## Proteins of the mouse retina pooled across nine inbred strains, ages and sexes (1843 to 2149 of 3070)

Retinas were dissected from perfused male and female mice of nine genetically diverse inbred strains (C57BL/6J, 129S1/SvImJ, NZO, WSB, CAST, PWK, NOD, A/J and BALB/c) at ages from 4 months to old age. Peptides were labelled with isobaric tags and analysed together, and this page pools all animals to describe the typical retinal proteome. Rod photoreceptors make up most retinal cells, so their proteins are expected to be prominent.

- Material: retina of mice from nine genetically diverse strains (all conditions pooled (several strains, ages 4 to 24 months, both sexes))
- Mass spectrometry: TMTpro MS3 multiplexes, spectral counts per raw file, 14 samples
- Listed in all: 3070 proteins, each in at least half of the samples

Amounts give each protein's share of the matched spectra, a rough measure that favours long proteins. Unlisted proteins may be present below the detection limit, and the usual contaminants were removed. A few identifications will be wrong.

rank	gene	share (ppm)	found_in
1843	Mtfp1	110	14/14
1844	Crygf	110	14/14
1845	Stard10	110	14/14
1846	Cat	110	14/14
1847	Gna11	110	14/14
1848	Ppil1	110	14/14
1849	Syngr1	110	14/14
1850	Gabrg2	110	14/14
1851	Mcu	110	13/14
1852	Eci2	110	14/14
1853	Papss1	110	14/14
1854	Nbea	110	13/14
1855	Usp47	110	14/14
1856	Mrpl12	110	14/14
1857	H2az1	110	14/14
1858	Lrpap1	110	14/14
1859	Prkcb	110	14/14
1860	Nova2	110	14/14
1861	Rcn1	110	14/14
1862	Clic6	110	14/14
1863	Pold1	110	13/14
1864	Hmgcs1	110	14/14
1865	Appl1	110	14/14
1866	Dhx38	110	14/14
1867	Nrdc	110	13/14
1868	Sgtb	110	14/14
1869	Zc3h4	110	14/14
1870	Hdac6	110	14/14
1871	Uchl3	110	14/14
1872	Drg1	110	14/14
1873	Fn3krp	110	13/14
1874	Dhrs1	110	13/14
1875	Tfrc	110	14/14
1876	Rab3gap1	110	13/14
1877	Abce1	110	14/14
1878	Hkdc1	110	14/14
1879	Dnajb11	110	14/14
1880	Snrpb2	110	14/14
1881	Vps37a	110	14/14
1882	Poldip3	110	14/14
1883	Tpp1	110	14/14
1884	Copz1	110	14/14
1885	Rogdi	110	14/14
1886	Thoc6	110	12/14
1887	Gnpda2	110	14/14
1888	Serpinb6	110	14/14
1889	Cnp	110	13/14
1890	Cfap20	110	13/14
1891	Chgb	110	13/14
1892	Acox1	110	14/14
1893	Pde12	110	14/14
1894	Kifbp	110	14/14
1895	Chordc1	110	14/14
1896	Pccb	110	13/14
1897	QNG1	110	13/14
1898	Ptrh2	110	14/14
1899	Spryd7	110	14/14
1900	Zyg11b	110	14/14
1901	Ndufab1	110	14/14
1902	Lin7c	110	14/14
1903	Ube2i	110	12/14
1904	Lman2	110	13/14
1905	Gar1	110	14/14
1906	Mecr	110	14/14
1907	C1qbp	110	14/14
1908	H1-3	110	14/14
1909	Pvalb	110	14/14
1910	Cdk5rap3	110	14/14
1911	Exoc2	110	13/14
1912	Ctdp1	110	14/14
1913	M6pr	110	14/14
1914	Thoc2	110	14/14
1915	Txndc5	110	14/14
1916	Gnl1	110	13/14
1917	Fsip2	110	14/14
1918	Hpcal4	110	14/14
1919	Rbm17	110	14/14
1920	Smarce1	110	13/14
1921	Tmem65	110	14/14
1922	Ak3	110	14/14
1923	Prp4k	110	14/14
1924	Atp2b3	110	13/14
1925	Impact	110	12/14
1926	Dync1i1	110	14/14
1927	Smap1	110	13/14
1928	Znf207	110	14/14
1929	Metap2	110	13/14
1930	Stim1	110	14/14
1931	Ak4	110	14/14
1932	Ppp6r3	110	14/14
1933	Hook1	110	14/14
1934	Pum2	110	14/14
1935	Ddx21	110	14/14
1936	Kpna4	100	13/14
1937	Aimp1	100	14/14
1938	Nup93	100	12/14
1939	Klc4	100	11/14
1940	Negr1	100	13/14
1941	Macrod1	100	11/14
1942	Slc23a2	100	14/14
1943	Map7d1	100	14/14
1944	Cryzl1	100	14/14
1945	Rpe65	100	14/14
1946	Tex2	100	13/14
1947	Upf2	100	14/14
1948	Timm10	100	14/14
1949	Lig3	100	14/14
1950	Ndufa3	100	14/14
1951	Skic2	100	14/14
1952	Rp1l1	100	13/14
1953	Bcs1l	100	14/14
1954	Atox1	100	14/14
1955	Timm8a1	100	13/14
1956	Mapk9	100	14/14
1957	Cops7a	100	14/14
1958	Gorasp2	100	14/14
1959	Ppp3cb	100	14/14
1960	Nid1	100	11/14
1961	Cdc23	100	14/14
1962	Lrit1	100	14/14
1963	Tmem201	100	14/14
1964	Hspbp1	100	14/14
1965	Nup214	100	14/14
1966	Mbp	100	14/14
1967	Yy1	100	14/14
1968	Cab39l	100	14/14
1969	Stxbp3	100	14/14
1970	Cox17	100	14/14
1971	Eml1	100	14/14
1972	Sord	100	12/14
1973	Osbpl2	100	12/14
1974	Crnkl1	100	14/14
1975	Aktip	100	14/14
1976	Map1lc3a	99	14/14
1977	Selenof	99	13/14
1978	Cstf3	99	14/14
1979	2310061I04Rik	99	14/14
1980	Ube3c	99	13/14
1981	Arih1	99	13/14
1982	Pi4k2a	99	14/14
1983	Rap2b	99	14/14
1984	Nxnl1	99	14/14
1985	Pofut2	99	14/14
1986	Trappc12	99	14/14
1987	Them4	99	14/14
1988	Ndufb8	99	14/14
1989	Ccdc22	99	14/14
1990	Timm13	99	13/14
1991	Csde1	99	12/14
1992	Xrcc5	99	13/14
1993	Csnk1g2	99	14/14
1994	Dpm3	99	14/14
1995	Nat14	99	14/14
1996	Pnpo	99	13/14
1997	Cdc42bpa	99	14/14
1998	Arfgef2	99	14/14
1999	Gng5	99	13/14
2000	Slc25a35	99	13/14
2001	Dynll1	99	14/14
2002	Epn3	99	14/14
2003	Anxa2	99	13/14
2004	Pfdn5	99	12/14
2005	Arf4	99	14/14
2006	Ero1a	99	14/14
2007	Pik3r4	99	14/14
2008	Snap47	99	14/14
2009	Papola	99	13/14
2010	Nup133	99	14/14
2011	Atg3	99	14/14
2012	Arsb	99	12/14
2013	Mon2	99	14/14
2014	Eml3	99	14/14
2015	Dip2c	99	14/14
2016	Trafd1	99	13/14
2017	Srsf6	99	14/14
2018	Podxl	99	11/14
2019	Fundc2	99	12/14
2020	Vps35l	99	13/14
2021	Dcaf1	99	14/14
2022	Mtmr1	99	14/14
2023	Atad2b	99	14/14
2024	Rasgrf2	99	13/14
2025	Ptpns1	98	14/14
2026	Ctnnd2	98	14/14
2027	Vps13d	98	13/14
2028	Lemd3	98	14/14
2029	Mapda	98	14/14
2030	Agap1	98	14/14
2031	Rps27	98	14/14
2032	Tusc3	98	13/14
2033	Cacna2d4	98	14/14
2034	Endod1	98	14/14
2035	Sdf2	98	14/14
2036	Rps26	98	14/14
2037	Acp1	94	13/14
2038	Rnps1	94	14/14
2039	Gabarapl2	94	13/14
2040	Akr1b10	94	14/14
2041	Hmgn3	94	14/14
2042	Ado	94	14/14
2043	Septin6	94	13/14
2044	Tmed4	94	14/14
2045	Urod	94	14/14
2046	Fnbp1	94	14/14
2047	Rps6ka5	94	13/14
2048	Trrap	94	12/14
2049	Dnajc7	94	14/14
2050	Tnpo2	94	14/14
2051	Etf1	93	13/14
2052	Hpcal1	93	13/14
2053	Smarcal1	93	14/14
2054	Gstm7	93	14/14
2055	Trip12	93	14/14
2056	Osbp	93	14/14
2057	Farp1	93	13/14
2058	Hdac2	93	14/14
2059	Sec11a	93	13/14
2060	Ddx39a	93	13/14
2061	Cog1	93	13/14
2062	Terf2	93	14/14
2063	Sumo1	93	12/14
2064	Inpp5a	93	13/14
2065	Rad23a	93	14/14
2066	Glrx	93	13/14
2067	Nlgn2	93	13/14
2068	Adi1	93	12/14
2069	Hdlbp	93	12/14
2070	Rpl37a	93	11/14
2071	Cdc26	93	14/14
2072	Ptprz1	93	12/14
2073	Prkra	93	13/14
2074	Camk2a	93	13/14
2075	Vgf	93	13/14
2076	Ttc7b	93	13/14
2077	Nt5dc2	93	12/14
2078	Cacfd1	93	12/14
2079	Rsl1d1	93	11/14
2080	Iws1	92	14/14
2081	Edf1	92	14/14
2082	Mbnl1	92	13/14
2083	Brk1	92	14/14
2084	Tmx2	92	11/14
2085	Txndc17	92	13/14
2086	Zcchc8	92	14/14
2087	Hectd4	92	12/14
2088	Wasf3	92	14/14
2089	Phf5a	92	14/14
2090	Crppa	92	13/14
2091	Sart1	92	12/14
2092	Slc8a1	92	13/14
2093	Actr1b	88	14/14
2094	Rbm26	88	13/14
2095	Timm9	88	14/14
2096	Diablo	88	13/14
2097	Slc14a1	88	14/14
2098	Emc8	88	14/14
2099	Capns1	88	13/14
2100	Synj2bp	88	13/14
2101	Isyna1	87	14/14
2102	Etfdh	87	14/14
2103	Gde1	87	13/14
2104	Sec62	87	14/14
2105	Snrpg	87	14/14
2106	Srsf5	87	13/14
2107	Cdkn1b	87	14/14
2108	Ythdf3	87	13/14
2109	Kpna6	87	13/14
2110	Rmdn3	87	13/14
2111	Dbt	87	13/14
2112	Pkp4	87	13/14
2113	Eri3	87	14/14
2114	Dctn5	87	14/14
2115	Arf6	87	12/14
2116	Nisch	87	14/14
2117	Parg	87	14/14
2118	Dad1	87	14/14
2119	Pcnp	87	13/14
2120	Pals1	87	13/14
2121	Chtop	87	14/14
2122	Skic8	87	14/14
2123	Tmed9	87	13/14
2124	Cox7a2l	87	13/14
2125	Tmem35a	87	14/14
2126	Ube3a	87	12/14
2127	Pes1	87	14/14
2128	Arl2	87	12/14
2129	Acot9	87	13/14
2130	Stt3a	87	14/14
2131	Cpsf1	87	13/14
2132	Wdr77	87	14/14
2133	Slc25a33	87	13/14
2134	Slc25a10	87	14/14
2135	Gmppa	87	12/14
2136	Csnk2a2	87	12/14
2137	Lamp2	87	12/14
2138	Slc7a5	87	14/14
2139	Fermt2	87	12/14
2140	Srp19	86	14/14
2141	Ssr4	86	14/14
2142	Polr2d	86	14/14
2143	Gng12	86	14/14
2144	Gstz1	86	14/14
2145	Emc2	86	14/14
2146	Usp8	86	14/14
2147	Ptbp1	86	11/14
2148	Ocrl	86	12/14
2149	Ddrgk1	86	12/14